EBP1, ERBB-3 BINDING PROTEIN 1, Arabidopsis thaliana

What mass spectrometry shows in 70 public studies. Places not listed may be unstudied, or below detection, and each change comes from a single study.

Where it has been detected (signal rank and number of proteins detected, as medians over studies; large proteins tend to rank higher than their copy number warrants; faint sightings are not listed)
  mature pollen; rank 78 of 3700 (1 study)
  cell suspension culture; rank 120 of 4800 (1 study)
  embryo; rank 100 of 1900 (1 study)
  dry seed; rank 170 of 2800 (1 study)
  cultured cells; rank 240 of 3500 (3 studies, 130 to 260)
  whole plant; rank 340 of 4600 (5 studies, 280 to 970)
  seed; rank 200 of 1400 (3 studies, 130 to 380)
  root; rank 470 of 5700 (6 studies, 250 to 620)
  leaf epidermis; rank 390 of 3700 (1 study)
  leaf epidermis (Arabidopsis thaliana with Fusarium graminearum); rank 470 of 3600 (1 study)
  rosette; rank 390 of 2500 (5 studies, 120 to 1100)
  seedling; rank 500 of 3900 (20 studies, middle half 340 to 630)
  shoot; rank 600 of 4400 (5 studies, 390 to 1400)
  leaf; rank 570 of 2500 (15 studies, middle half 530 to 730)
  seedling (Arabidopsis thaliana with Actinacidiphila cocklensis); rank 660 of 2400 (1 study)
  seedling (Arabidopsis thaliana with Actinacidiphila bryophytorum); rank 740 of 2400 (1 study)

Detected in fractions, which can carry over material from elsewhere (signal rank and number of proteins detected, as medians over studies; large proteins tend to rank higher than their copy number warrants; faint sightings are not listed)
  cell suspension culture, soluble fraction; rank 160 of 6000 (1 study)
  seed, monosomes; rank 400 of 6300 (1 study)
  cotyledon, soluble fraction; rank 230 of 1800 (1 study)
  inflorescence, nuclei-enriched extract; rank 310 of 3200 (1 study)
  cultured cells, clathrin-coated vesicles; rank 350 of 3400 (1 study)
  leaf, membranes; rank 430 of 2600 (1 study)
  leaf apoplast, apoplastic fluid; rank 360 of 1800 (1 study)
  seed, polysomes; rank 710 of 5300 (1 study)
  leaf apoplast, apoplastic fluid (Arabidopsis thaliana with Albugo candida); rank 500 of 2000 (1 study)
  leaf apoplast, apoplastic fluid (Arabidopsis thaliana with Albugo laibachii); rank 550 of 2000 (1 study)

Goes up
  rosette leaves of Arabidopsis thaliana Col-0 plants | combined high light and chilling stress (72 h) vs control conditions, in Col-0 | 1.8× (n=3)
  rosette leaves of hydroponically grown Arabidopsis thaliana Col-0 plants | simultaneous copper and iron deficiency vs control | 1.6× (n=4)
  apoplastic cell wall-associated proteins extracted with CaCl2 from rosettes of Arabidopsis thaliana accession Col-0 | cold acclimation vs non-acclimated | 2.1× (n=4)

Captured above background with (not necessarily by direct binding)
  AtGRP7 RNA-bait pull-downs from nuclear protein extract of Arabidopsis thaliana seedlings vs empty-bead pull-downs from nuclear protein extract of Arabidopsis thaliana seedlings | AtGRP7 RNA bait pull-down vs empty beads | 9.8× (n=4)